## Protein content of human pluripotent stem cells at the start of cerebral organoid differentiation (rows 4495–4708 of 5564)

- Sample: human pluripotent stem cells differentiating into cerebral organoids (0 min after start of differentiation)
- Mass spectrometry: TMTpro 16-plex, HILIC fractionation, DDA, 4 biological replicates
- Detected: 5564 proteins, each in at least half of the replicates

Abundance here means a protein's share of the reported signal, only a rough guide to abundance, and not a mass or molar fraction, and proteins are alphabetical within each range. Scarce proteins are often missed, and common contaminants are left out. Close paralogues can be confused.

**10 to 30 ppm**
gene,protein_id,protein
ABHD16A,O95870,Phosphatidylserine lipase ABHD16A
ANKHD1,Q8IWZ3,Ankyrin repeat and KH domain-containing protein 1
ARHGAP5,Q13017,Rho GTPase-activating protein 5
ATG2B,Q96BY7,Autophagy-related protein 2 homolog B
ATR,Q13535,Serine/threonine-protein kinase ATR
B4GALT4,O60513,"Beta-1,4-galactosyltransferase 4"
BBLN,Q9BUW7,Bublin coiled-coil protein
BCKDHB,P21953,"2-oxoisovalerate dehydrogenase subunit beta, mitochondrial"
BCL9L,Q86UU0,B-cell CLL/lymphoma 9-like protein
BLTP3B,A0JNW5,Bridge-like lipid transfer protein family member 3B
BUD13,Q9BRD0,BUD13 homolog
CACTIN,Q8WUQ7,Splicing factor Cactin
CADM2,Q8N3J6,Cell adhesion molecule 2
CCDC90B,Q9GZT6,"Coiled-coil domain-containing protein 90B, mitochondrial"
CCNYL1,Q8N7R7,Cyclin-Y-like protein 1
CDKN2AIP,Q9NXV6,CDKN2A-interacting protein
CDYL,Q9Y232,Chromodomain Y-like protein
CEP192,Q8TEP8,Centrosomal protein of 192 kDa
CKAP2L,Q8IYA6,Cytoskeleton-associated protein 2-like
CNOT7,Q9UIV1,CCR4-NOT transcription complex subunit 7
COL26A1,Q96A83,Collagen alpha-1(XXVI) chain
COMMD6,Q7Z4G1,COMM domain-containing protein 6
COX15,Q7KZN9,Heme A synthase COX15
CPNE2,Q96FN4,Copine-2
CPNE6,O95741,Copine-6
CPPED1,Q9BRF8,Serine/threonine-protein phosphatase CPPED1
CRELD1,Q96HD1,Protein disulfide isomerase CRELD1
CTTNBP2,Q8WZ74,Cortactin-binding protein 2
CUSTOS,Q96C57,Protein CUSTOS
CUTC,Q9NTM9,Copper homeostasis protein cutC homolog
CWF19L2,Q2TBE0,CWF19-like protein 2
CXXC1,Q9P0U4,CXXC-type zinc finger protein 1
DCAF16,Q9NXF7,DDB1- and CUL4-associated factor 16
DDB2,Q92466,DNA damage-binding protein 2
DDRGK1,Q96HY6,DDRGK domain-containing protein 1
DENND4A,Q7Z401,C-myc promoter-binding protein
DESI1,Q6ICB0,Desumoylating isopeptidase 1
DHRS1,Q96LJ7,Dehydrogenase/reductase SDR family member 1
DNAL1,Q4LDG9,Dynein axonemal light chain 1
DNASE2,O00115,Deoxyribonuclease-2-alpha
DOT1L,Q8TEK3,"Histone-lysine N-methyltransferase, H3 lysine-79 specific"
DTL,Q9NZJ0,Denticleless protein homolog
DUS1L,Q6P1R4,tRNA-dihydrouridine(16/17) synthase [NAD(P)(+)]-like
EAPP,Q56P03,E2F-associated phosphoprotein
EHBP1,Q8NDI1,EH domain-binding protein 1
ENO3,P13929,Beta-enolase
FAM120B,Q96EK7,Constitutive coactivator of peroxisome proliferator-activated receptor gamma
FAM169A,Q9Y6X4,Soluble lamin-associated protein of 75 kDa
FLCN,Q8NFG4,Folliculin
GALE,Q14376,UDP-glucose 4-epimerase
GCAT,O75600,"2-amino-3-ketobutyrate coenzyme A ligase, mitochondrial"
GFM2,Q969S9,"Ribosome-releasing factor 2, mitochondrial"
GNG12,Q9UBI6,Guanine nucleotide-binding protein G(I)/G(S)/G(O) subunit gamma-12
GOLGA4,Q13439,Golgin subfamily A member 4
GPALPP1,Q8IXQ4,GPALPP motifs-containing protein 1
GPC6,Q9Y625,Glypican-6
GPN1,Q9HCN4,GPN-loop GTPase 1
GRB7,Q14451,Growth factor receptor-bound protein 7
HDAC7,Q8WUI4,Histone deacetylase 7
HERC2,O95714,E3 ubiquitin-protein ligase HERC2
HLA-C,P10321,"HLA class I histocompatibility antigen, C alpha chain"
HMGN3,Q15651,High mobility group nucleosome-binding domain-containing protein 3
HSD17B11,Q8NBQ5,Estradiol 17-beta-dehydrogenase 11
INPP4A,Q96PE3,Inositol polyphosphate-4-phosphatase type I A
INTS2,Q9H0H0,Integrator complex subunit 2
KDM2A,Q9Y2K7,Lysine-specific demethylase 2A
KDM4A,O75164,Lysine-specific demethylase 4A
KDM5C,P41229,Lysine-specific demethylase 5C
KIF18B,Q86Y91,Kinesin-like protein KIF18B
KIF1B,O60333,Kinesin-like protein KIF1B
KMT2A,Q03164,Histone-lysine N-methyltransferase 2A
KMT2D,O14686,Histone-lysine N-methyltransferase 2D
KTI12,Q96EK9,Protein KTI12 homolog
LATS1,O95835,Serine/threonine-protein kinase LATS1
LIMK2,P53671,LIM domain kinase 2
LLGL2,Q6P1M3,LLGL scribble cell polarity complex component 2
LRCH3,Q96II8,DISP complex protein LRCH3
LRRC8A,Q8IWT6,Volume-regulated anion channel subunit LRRC8A
MAN1B1,Q9UKM7,"Endoplasmic reticulum mannosyl-oligosaccharide 1,2-alpha-mannosidase"
MANBAL,Q9NQG1,Protein MANBAL
MAPK9,P45984,Mitogen-activated protein kinase 9
MEAK7,Q6P9B6,MTOR-associated protein MEAK7
MECR,Q9BV79,"Enoyl-[acyl-carrier-protein] reductase, mitochondrial"
MED12,Q93074,Mediator of RNA polymerase II transcription subunit 12
MED30,Q96HR3,Mediator of RNA polymerase II transcription subunit 30
MED8,Q96G25,Mediator of RNA polymerase II transcription subunit 8
MICU2,Q8IYU8,"Calcium uptake protein 2, mitochondrial"
MIS12,Q9H081,Protein MIS12 homolog
MMRN1,Q13201,Multimerin-1
MOCS3,O95396,Adenylyltransferase and sulfurtransferase MOCS3
MRFAP1,Q9Y605,MORF4 family-associated protein 1
MRPL34,Q9BQ48,Large ribosomal subunit protein bL34m
MRPL53,Q96EL3,Large ribosomal subunit protein mL53
MRS2,Q9HD23,"Magnesium transporter MRS2 homolog, mitochondrial"
MTCL3,Q5TF21,Microtubule cross-linking factor 3
MYD88,Q99836,Myeloid differentiation primary response protein MyD88
NADK2,Q4G0N4,"NAD kinase 2, mitochondrial"
NAV2,Q8IVL1,Neuron navigator 2
NDE1,Q9NXR1,Nuclear distribution protein nudE homolog 1
NEDD4,P46934,E3 ubiquitin-protein ligase NEDD4
NFATC2IP,Q8NCF5,NFATC2-interacting protein
NID1,P14543,Nidogen-1
NOS1AP,O75052,Carboxyl-terminal PDZ ligand of neuronal nitric oxide synthase protein
NOTCH3,Q9UM47,Neurogenic locus notch homolog protein 3
NTHL1,P78549,Endonuclease III-like protein 1
OGFOD3,Q6PK18,2-oxoglutarate and iron-dependent oxygenase domain-containing protein 3
OPCML,Q14982,Opioid-binding protein/cell adhesion molecule
OS9,Q13438,Protein OS-9
OTULIN,Q96BN8,Ubiquitin thioesterase otulin
PANK2,Q9BZ23,"Pantothenate kinase 2, mitochondrial"
PCTP,Q9UKL6,Phosphatidylcholine transfer protein
PDE4DIP,Q5VU43,Myomegalin
PFKFB2,O60825,"6-phosphofructo-2-kinase/fructose-2,6-bisphosphatase 2"
PHF10,Q8WUB8,PHD finger protein 10
PIGS,Q96S52,GPI-anchor transamidase component PIGS
PIKFYVE,Q9Y2I7,1-phosphatidylinositol 3-phosphate 5-kinase
PJA2,O43164,E3 ubiquitin-protein ligase Praja-2
PLEKHA1,Q5RGS4,Pleckstrin homology domain containing A1
POLR1F,Q3B726,DNA-directed RNA polymerase I subunit RPA43
POLR1G,O15446,DNA-directed RNA polymerase I subunit RPA34
POU3F1,Q03052,"POU domain, class 3, transcription factor 1"
PPM1E,Q8WY54,Protein phosphatase 1E
PRKCE,Q02156,Protein kinase C epsilon type
PRKCZ,Q05513,Protein kinase C zeta type
PRMT6,Q96LA8,Protein arginine N-methyltransferase 6
PRMT7,Q9NVM4,Protein arginine N-methyltransferase 7
PRR12,Q9ULL5,Proline-rich protein 12
PRSS23,O95084,Serine protease 23
PRXL2B,Q8TBF2,Prostamide/prostaglandin F synthase
PUS3,Q9BZE2,tRNA pseudouridine(38/39) synthase
PWWP2A,Q96N64,PWWP domain-containing protein 2A
RAB25,P57735,Ras-related protein Rab-25
RAB38,P57729,Ras-related protein Rab-38
RAB3C,Q96E17,Ras-related protein Rab-3C
RABEP2,Q9H5N1,Rab GTPase-binding effector protein 2
RABGGTA,Q92696,Geranylgeranyl transferase type-2 subunit alpha
RALGPS2,Q86X27,Ras-specific guanine nucleotide-releasing factor RalGPS2
RAVER2,Q9HCJ3,Ribonucleoprotein PTB-binding 2
RB1CC1,Q8TDY2,RB1-inducible coiled-coil protein 1
RBMXL1,Q96E39,"RNA binding motif protein, X-linked-like-1"
RETREG3,Q86VR2,Reticulophagy regulator 3
RING1,Q06587,E3 ubiquitin-protein ligase RING1
RP2,O75695,Protein XRP2
RPIA,P49247,Ribose-5-phosphate isomerase
RPL36,Q9Y3U8,Large ribosomal subunit protein eL36
RPS6KB1,P23443,Ribosomal protein S6 kinase beta-1
RUFY3,Q7L099,Protein RUFY3
RYBP,Q8N488,RING1 and YY1-binding protein
SAMD1,Q6SPF0,Sterile alpha motif domain-containing protein 1
SCAMP4,Q969E2,Secretory carrier-associated membrane protein 4
SDF2L1,Q9HCN8,Stromal cell-derived factor 2-like protein 1
SENP6,Q9GZR1,Sentrin-specific protease 6
SETD1A,O15047,Histone-lysine N-methyltransferase SETD1A
SGO1,Q5FBB7,Shugoshin 1
SHOC2,Q9UQ13,Leucine-rich repeat protein SHOC-2
SLC12A7,Q9Y666,Solute carrier family 12 member 7
SLC30A9,Q6PML9,"Proton-coupled zinc antiporter SLC30A9, mitochondrial"
SLC35E1,Q96K37,Solute carrier family 35 member E1
SLC4A4,Q9Y6R1,Electrogenic sodium bicarbonate cotransporter 1
SLC7A2,P52569,Cationic amino acid transporter 2
SLC8A2,Q9UPR5,Sodium/calcium exchanger 2
SMAD5/SMAD1,Q99717,Mothers against decapentaplegic homolog 5
SNAP25,P60880,Synaptosomal-associated protein 25
SNX15,Q9NRS6,Sorting nexin-15
SNX8,Q9Y5X2,Sorting nexin-8
SRA1,Q9HD15,Steroid receptor RNA activator 1
SRCAP,Q6ZRS2,Helicase SRCAP
SSBP3,Q9BWW4,Single-stranded DNA-binding protein 3
SYNGR2,O43760,Synaptogyrin-2
TBC1D17,Q9HA65,TBC1 domain family member 17
TBC1D9B,Q66K14,TBC1 domain family member 9B
TENM3,Q9P273,Teneurin-3
TERF1,P54274,Telomeric repeat-binding factor 1
THBS1,P07996,Thrombospondin-1
TIMMDC1,Q9NPL8,"Complex I assembly factor TIMMDC1, mitochondrial"
TLE5,Q08117,TLE family member 5
TMCO1,Q9UM00,Calcium load-activated calcium channel
TMEM38B,Q9NVV0,Trimeric intracellular cation channel type B
TMF1,P82094,TATA element modulatory factor
TRAFD1,O14545,TRAF-type zinc finger domain-containing protein 1
TRAPPC2B/TRAPPC2,P0DI82,Trafficking protein particle complex subunit 2B
TRIM32,Q13049,E3 ubiquitin-protein ligase TRIM32
TRIO,O75962,Triple functional domain protein
TSEN54,Q7Z6J9,tRNA-splicing endonuclease subunit Sen54
TSPO,P30536,Translocator protein
TTI2,Q6NXR4,TELO2-interacting protein 2
TUBGCP5,Q96RT8,Gamma-tubulin complex component 5
VARS2,B7ZL25,"Valine--tRNA ligase, mitochondrial"
VEZT,Q9HBM0,Vezatin
VMA12,Q8N511,Vacuolar ATPase assembly protein VMA12
VPS53,Q5VIR6,Vacuolar protein sorting-associated protein 53 homolog
WASF1,Q92558,Actin-binding protein WASF1
WASH6P,Q9NQA3,WAS protein family homolog 6
WASHC3,Q9Y3C0,WASH complex subunit 3
WBP4,O75554,WW domain-binding protein 4
WDR37,Q9Y2I8,WD repeat-containing protein 37
WDR41,Q9HAD4,WD repeat-containing protein 41
WDR81,Q562E7,WD repeat-containing protein 81
WDR89,Q96FK6,WD repeat-containing protein 89
WFS1,O76024,Wolframin
ZBTB26,Q9HCK0,Zinc finger and BTB domain-containing protein 26
ZBTB8OS,Q8IWT0,Protein archease
ZDHHC17,Q8IUH5,Palmitoyltransferase ZDHHC17
ZDHHC20,Q5W0Z9,Palmitoyltransferase ZDHHC20
ZDHHC3,Q9NYG2,Palmitoyltransferase ZDHHC3
ZFYVE1,Q9HBF4,Zinc finger FYVE domain-containing protein 1
ZIC5,Q96T25,Zinc finger protein ZIC 5
ZNF185,O15231,Zinc finger protein 185
ZNF280D,Q6N043,Zinc finger protein 280D
ZNF337,Q9Y3M9,Zinc finger protein 337
ZNF451,Q9Y4E5,E3 SUMO-protein ligase ZNF451
ZNF574,Q6ZN55,Zinc finger protein 574
ZNF608,Q9ULD9,Zinc finger protein 608
ZNRD2,O60232,Protein ZNRD2